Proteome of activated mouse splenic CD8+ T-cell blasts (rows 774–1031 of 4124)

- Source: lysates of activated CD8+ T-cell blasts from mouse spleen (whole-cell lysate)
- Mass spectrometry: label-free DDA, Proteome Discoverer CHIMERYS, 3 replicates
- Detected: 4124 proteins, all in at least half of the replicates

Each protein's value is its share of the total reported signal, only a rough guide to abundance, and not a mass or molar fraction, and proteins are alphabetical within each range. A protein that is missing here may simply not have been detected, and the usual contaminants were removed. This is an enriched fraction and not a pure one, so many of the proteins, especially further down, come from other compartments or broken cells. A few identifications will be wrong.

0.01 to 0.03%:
Aacs [Q9D2R0]: known location: cytoplasm and cytosol; Abcf1 [Q6P542]: known location: cytoplasm and nucleus; Acat1 [Q8QZT1]: known location: mitochondrion; Acsl5 [Q8JZR0]: known location: mitochondrion and endoplasmic reticulum; Actl6a [Q9Z2N8]: known location: nucleus; Adam10 [O35598]: known location: cell membrane and Golgi; Ahcyl1 [Q80SW1]: known location: endoplasmic reticulum and cytoplasm; Ahsa1 [Q8BK64]: known location: cytoplasm and cytosol; Aimp2 [Q8R010]: known location: cytoplasm and cytosol; Akr1a1 [Q9JII6]: known location: cytoplasm and cytosol; Anapc1 [P53995]; Ankrd44 [B2RXR6]; Anxa7 [Q07076]; Ap1m1 [P35585]: known location: Golgi and cytoplasmic vesicle; Ap4e1 [Q80V94]: known location: Golgi; Arf6 [P62331]: known location: cytoplasm and cytosol; Arhgap1 [Q5FWK3]: known location: cytoplasm.
Arhgap45 [Q3TBD2]: known location: cytoplasm and cell projection; Arhgef6 [Q8K4I3]: known location: cell projection and lamellipodium; Asl [Q91YI0]; Atad3a [Q925I1]: known location: mitochondrion; Atp2b1 [G5E829]: known location: cell membrane and basolateral cell membrane; Atp5pd [Q9DCX2]: known location: mitochondrion; Atxn10 [P28658]: known location: cytoplasm and perinuclear region; Atxn2l [Q7TQH0]: known location: membrane and cytoplasm; Bcat2 [O35855]: known location: mitochondrion; Bin2 [D3Z6Q9]: known location: cytoplasm and cell projection; Bsg [P18572]: known location: cell membrane and photoreceptor inner segment; Capg [P24452]: known location: nucleus and cytoplasm; Capn2 [O08529]: known location: cytoplasm and cell membrane; Casp8 [O89110]: known location: cytoplasm and nucleus; Cbx5 [Q61686]: known location: nucleus and chromosome; Cd44 [P15379]: known location: cell membrane and cell projection; Cd47 [Q61735]: known location: cell membrane.
Cd48 [P18181]: known location: cell membrane and membrane raft; Cd5 [P13379]: known location: cell membrane; Cdc40 [Q9DC48]: known location: nucleus; Cdk6 [Q64261]: known location: cytoplasm and nucleus; Celf2 [Q9Z0H4]: known location: nucleus and cytoplasm; Chordc1 [Q9D1P4]; Ckap5 [A2AGT5]: known location: cytoplasm and cytoskeleton; Cnot1 [Q6ZQ08]: known location: cytoplasm and p-body; Commd3 [Q63829]: known location: cytoplasm and nucleus; Cops4 [O88544]: known location: cytoplasm and nucleus; Coro1b [Q9WUM3]: known location: cytoplasm and cytoskeleton; Coro7 [Q9D2V7]: known location: Golgi and cytoplasmic vesicle; Cpsf6 [Q6NVF9]: known location: nucleus and nucleoplasm; Ctps1 [P70698]: known location: cytoplasm and cytosol; Cul4b [A2A432]: known location: cytoplasm and nucleus; Cyb5a [P56395]: known location: endoplasmic reticulum and microsome membrane; Dazap1 [Q9JII5]: known location: cytoplasm and nucleus.
Ddx19a [Q61655]: known location: cytoplasm and nucleus; Ddx24 [Q9ESV0]: known location: cytoplasm and nucleus; Ddx42 [Q810A7]: known location: cytoplasm and nucleus; Dhfr [P00375]: known location: mitochondrion and cytoplasm; Dis3 [Q9CSH3]: known location: cytoplasm and nucleus; Dlat [Q8BMF4]: known location: mitochondrion; Dnajb11 [Q99KV1]: known location: endoplasmic reticulum; Dnajc2 [P54103]: known location: nucleus and cytoplasm; Dnajc9 [Q91WN1]: known location: nucleus and cytoplasm; Dock10 [Q8BZN6]: known location: nucleus and cytoplasm; Drg1 [P32233]: known location: nucleus and cytoplasm; Dst [Q91ZU6]: known location: cytoplasm and cytoskeleton; Ebna1bp2 [Q9D903]: known location: nucleus and nucleolus; Eef1e1 [Q9D1M4]: known location: cytoplasm and nucleus; Efhd2 [Q9D8Y0]: known location: membrane raft; Eif1 [P48024]: known location: cytoplasm; Eif3j2 [Q66JS6]: known location: cytoplasm.
Eif3k [Q9DBZ5]: known location: nucleus and cytoplasm; Emc1 [Q8C7X2]: known location: endoplasmic reticulum; Erp44 [Q9D1Q6]: known location: endoplasmic reticulum; Evl [P70429]: known location: cytoplasm and cytoskeleton; Exosc5 [Q9CRA8]: known location: nucleus and nucleolus; Fas [P25446]: known location: cell membrane and membrane raft; Flii [Q9JJ28]: known location: nucleus and cytoplasm; G3bp2 [P97379]: known location: cytoplasm and stress granule; Gbp2 [Q9Z0E6]: known location: cytoplasmic vesicle membrane and Golgi; Gbp6 [A0A0G2JDV3]: known location: cytoplasmic vesicle; Gfm1 [Q8K0D5]: known location: mitochondrion; Gfpt1 [P47856]; Glipr2 [Q9CYL5]: known location: Golgi; Glod4 [Q9CPV4]: known location: mitochondrion; Gls [D3Z7P3]: known location: mitochondrion and cytoplasm; Gm12250 [Q0GUM3]: known location: membrane and cytoplasmic vesicle membrane; Gnas [Q6R0H7]: known location: cell membrane and apical cell membrane.
Gnl3 [Q8CI11]: known location: nucleus and nucleolus; Grhpr [Q91Z53]; Grk2 [Q99MK8]: known location: cytoplasm and cell membrane; Gsn [P13020]: known location: cytoplasm and cytoskeleton; Gsr [P47791]: known location: mitochondrion and cytoplasm; Gtf2i [Q9ESZ8]: known location: cytoplasm and nucleus; Gzma [P11032]: known location: secreted and cytoplasmic granule; Hat1 [Q8BY71]: known location: nucleus and mitochondrion; Hcfc1 [Q61191]: known location: nucleus and cytoplasm; Hdac1 [O09106]: known location: nucleus; Hdgf [P51859]: known location: nucleus and cytoplasm; Hist2h2aa1 [Q6GSS7]: known location: nucleus and chromosome; Hnrnpdl [Q9Z130]: known location: nucleus and cytoplasm; Hnrnpll [Q921F4]; Hsd17b4 [P51660]: known location: peroxisome; Hspe1 [Q64433]: known location: mitochondrion; Il16 [O54824]: known location: secreted and cytoplasm.
Impa1 [O55023]: known location: cytoplasm; Inpp5d [Q9ES52]: known location: cytoplasm and cell membrane; Iqgap2 [Q3UQ44]; Irf4 [Q64287]: known location: nucleus and cytoplasm; Irgm1 [Q60766]: known location: Golgi and cell membrane; Isy1 [Q69ZQ2]: known location: nucleus; Isyna1 [Q9JHU9]: known location: cytoplasm; Itgav [P43406]: known location: cell membrane and cell junction; Kcnab2 [P62482]: known location: cytoplasm and membrane; Kif5b [Q61768]: known location: cytoplasm and cytoskeleton; Lrrc8c [Q8R502]: known location: cell membrane and endoplasmic reticulum; Lsp1 [P19973]: known location: cell membrane; Luc7l2 [Q7TNC4]: known location: nucleus and nucleoplasm; M6pr [P24668]: known location: lysosome; Mcmbp [Q8R3C0]: known location: nucleus; Mogs [Q80UM7]: known location: endoplasmic reticulum; Morc3 [F7BJB9]: known location: nucleus and nucleoplasm.
Mri1 [Q9CQT1]: known location: cytoplasm and nucleus; Mrto4 [Q9D0I8]: known location: nucleus and nucleolus; Msh2 [P43247]: known location: nucleus and chromosome; Msh6 [P54276]: known location: nucleus and chromosome; Mtch2 [Q791V5]: known location: mitochondrion; Mtco2 [P00405]: known location: mitochondrion; Mthfd2 [P18155]: known location: mitochondrion; Myg1 [Q9JK81]: known location: nucleus and nucleoplasm; Naa50 [Q6PGB6]: known location: cytoplasm and nucleus; Nap1l4 [Q78ZA7]: known location: nucleus and cytoplasm; Ncbp1 [Q3UYV9]: known location: nucleus and cytoplasm; Ndufs1 [Q91VD9]: known location: mitochondrion; Nfkb1 [P25799]: known location: cytoplasm and nucleus; Nherf1 [P70441]: known location: cytoplasm and apical cell membrane; Nmt1 [O70310]: known location: cytoplasm and cytosol; Nol11 [Q8BJW5]: known location: nucleus and nucleolus; Notch1 [Q01705]: known location: cell membrane and late endosome membrane.
Npepps [Q11011]: known location: cytoplasm and cytosol; Npm3 [Q9CPP0]: known location: nucleus and nucleolus; Nsf [P46460]: known location: cytoplasm; Nsfl1c [Q9CZ44]: known location: nucleus and Golgi; Nup133 [Q8R0G9]: known location: nucleus and nuclear pore complex; Nup155 [Q99P88]: known location: nucleus and nuclear pore complex; Nup98 [Q6PFD9]: known location: nucleus and nuclear pore complex; Oat [P29758]: known location: mitochondrion; Ogt [Q8CGY8]: known location: cytoplasm and nucleus; Ostf1 [Q62422]: known location: cytoplasm; Pdcd10 [Q8VE70]: known location: cytoplasm and Golgi; Pdha1 [P35486]: known location: mitochondrion; Pdhb [Q9D051]: known location: mitochondrion; Pdlim1 [O70400]: known location: cytoplasm and cytoskeleton; Pebp1 [P70296]: known location: cytoplasm; Pes1 [Q9EQ61]: known location: nucleus and nucleolus; Pitpna [P53810]: known location: cytoplasm and nucleus.
Pitrm1 [Q8K411]: known location: mitochondrion; Plaa [P27612]: known location: nucleus and cytoplasm; Plcl2 [Q8K394]: known location: cytoplasm; Plrg1 [Q922V4]: known location: nucleus; Pnp [P23492]: known location: cytoplasm; Polr2a [P08775]: known location: nucleus and cytoplasm; Polr2b [Q8CFI7]: known location: nucleus; Ppat [Q8CIH9]; Ppm1g [Q61074]: known location: nucleus and membrane; Ppp1ca [P62137]: known location: cytoplasm and nucleus; Ppp1r7 [Q3UM45]: known location: nucleus; Ppp2r2a [Q6P1F6]; Ppp6r3 [Q922D4]: known location: cytoplasm and nucleus; Prdx3 [P20108]: known location: mitochondrion and cytoplasm; Prdx5 [P99029]: known location: mitochondrion and cytoplasm; Prkacb [P68181]: known location: cytoplasm and cell membrane; Prkar1a [Q9DBC7]: known location: cell membrane.
Prpf40a [Q9R1C7]: known location: nucleus; Psmb10 [O35955]: known location: cytoplasm and nucleus; Psmd14 [O35593]; Psmd4 [O35226]; Pspc1 [Q8R326]: known location: nucleus and nucleolus; Psph [Q99LS3]: known location: cytoplasm and cytosol; Ptbp3 [Q8BHD7]; Ptpa [P58389]: known location: cytoplasm and nucleus; Ptpn1 [P35821]: known location: endoplasmic reticulum; Pum3 [Q8BKS9]: known location: nucleus and nucleolus; Rab1a [P62821]: known location: Golgi and endoplasmic reticulum; Rad51 [Q08297]: known location: nucleus and cytoplasm; Raver1 [Q9CW46]: known location: nucleus and cytoplasm; Rbm14 [Q8C2Q3]: known location: nucleus and nucleolus; Rbm25 [B2RY56]: known location: nucleus and cytoplasm; Rbm3 [O89086]: known location: nucleus and cytoplasm; Rbm39 [Q8VH51]: known location: nucleus.
Rbm8a [Q9CWZ3]: known location: nucleus and cytoplasm; Rbpj [P31266]: known location: nucleus and cytoplasm; Rfc4 [Q99J62]: known location: nucleus; Rnf40 [Q3U319]: known location: nucleus; Rnpep [Q8VCT3]: known location: secreted; Rpf2 [Q9JJ80]: known location: nucleus and nucleolus; Rpl22l1 [Q9D7S7]; Rpl36a [P83882]: known location: cytoplasm; Rpl37a [P61514]: known location: cytoplasm; Rpl38 [Q9JJI8]: known location: cytoplasm; Rpl7l1 [Q9D8M4]; Rras2 [P62071]: known location: cell membrane and Golgi; Rrp12 [Q6P5B0]: known location: nucleus and nucleolus; RTRAF [Q9CQE8]: known location: nucleus and cytoplasm; Sbno1 [Q689Z5]: known location: nucleus; Sdhb [Q9CQA3]: known location: mitochondrion; Sec11a [Q9R0P6]: known location: endoplasmic reticulum.
Septin2 [P42208]: known location: cytoplasm and cytoskeleton; Septin6 [Q9R1T4]: known location: cytoplasm and cytoskeleton; Sf3a3 [Q9D554]: known location: nucleus; Sfxn1 [Q99JR1]: known location: mitochondrion; Sh3bgrl3 [Q91VW3]: known location: cytoplasm and cytosol; Sh3bp1 [P55194]: known location: cell projection and cell junction; Slc1a5 [P51912]: known location: cell membrane and melanosome; Slc25a11 [Q9CR62]: known location: mitochondrion; Slc2a1 [P17809]: known location: cell membrane and photoreceptor inner segment; Smarca4 [Q3TKT4]: known location: nucleus; Smu1 [Q3UKJ7]: known location: cytoplasm and nucleus; Snrpd3 [P62320]: known location: cytoplasm and cytosol; Snx2 [Q9CWK8]: known location: early endosome membrane and cell projection; Sp110 [Q8BVK9]: known location: nucleus; Spcs2 [Q9CYN2]: known location: endoplasmic reticulum; Spn [P15702]: known location: membrane and cell projection; Srp54 [P14576]: known location: nucleus and cytoplasm.
Srp68 [Q8BMA6]: known location: cytoplasm and nucleus; Srpk1 [O70551]: known location: cytoplasm and nucleus; Srprb [P47758]: known location: endoplasmic reticulum; Srrm2 [Q8BTI8]: known location: nucleus; Ssr1 [Q9CY50]: known location: endoplasmic reticulum; Ssr4 [Q62186]: known location: endoplasmic reticulum; Stat5a [P42230]: known location: cytoplasm and nucleus; Sting1 [Q3TBT3]: known location: endoplasmic reticulum and cytoplasm; Stk10 [O55098]: known location: cell membrane; Stk26 [Q99JT2]: known location: cytoplasm and Golgi; Stmn1 [P54227]: known location: cytoplasm and cytoskeleton; Stt3a [P46978]: known location: endoplasmic reticulum; Sucla2 [Q9Z2I9]: known location: mitochondrion; Suclg1 [Q9WUM5]: known location: mitochondrion; Suclg2 [Q9Z2I8]: known location: mitochondrion; Sumo2 [P61957]: known location: nucleus and pml body; Tap1 [P21958]: known location: endoplasmic reticulum.
Tcerg1 [Q8CGF7]: known location: nucleus; Tecr [Q9CY27]: known location: endoplasmic reticulum; Thap12 [Q9CUX1]; Thop1 [Q8C1A5]: known location: cytoplasm; Tsn [Q62348]: known location: cytoplasm and nucleus; U2af1 [Q9D883]: known location: nucleus; Uba6 [Q8C7R4]; Ube2k [P61087]: known location: cytoplasm; Ubr4 [A2AN08]: known location: cytoplasm and cytoskeleton; Usp7 [Q6A4J8]: known location: nucleus and cytoplasm; Utp15 [Q8C7V3]: known location: nucleus and nucleolus; Utp4 [Q8R2N2]: known location: nucleus and nucleolus; Vapa [Q9WV55]: known location: endoplasmic reticulum and cell membrane; Vps4b [P46467]: known location: late endosome membrane; Vrk1 [Q80X41]: known location: nucleus and cytoplasm; Was [P70315]: known location: cytoplasm and cytoskeleton; Wdr75 [Q3U821]: known location: nucleus and nucleolus.
Xcl1 [P47993]: known location: secreted; Xrcc6 [P23475]: known location: nucleus and chromosome; Zc3hav1 [Q3UPF5]: known location: cytoplasm and nucleus.